**Xenopus tropicalis ctnnb1 (Catenin (Cadherin-associated protein), beta 1, 88kDa)**

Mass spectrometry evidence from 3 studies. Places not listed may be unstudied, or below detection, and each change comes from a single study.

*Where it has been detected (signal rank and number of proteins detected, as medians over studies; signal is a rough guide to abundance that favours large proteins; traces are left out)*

- toe tip with claw; #320 of 2100 (1 study)
- toe tip; #400 of 2300 (1 study)
- back skin; #530 of 2100 (1 study)
- embryo; #700 of 1900 (1 study)

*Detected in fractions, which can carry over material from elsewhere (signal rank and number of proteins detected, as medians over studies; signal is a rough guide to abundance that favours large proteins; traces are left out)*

- skin, stratum corneum; #79 of 1200 (1 study)

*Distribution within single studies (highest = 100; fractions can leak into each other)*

- toe tip with claw 100, toe tip 58, back skin 43

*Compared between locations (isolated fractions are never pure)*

- clawed inner toe tips vs back skin, in Xenopus tropicalis: 2.2× higher (n=3)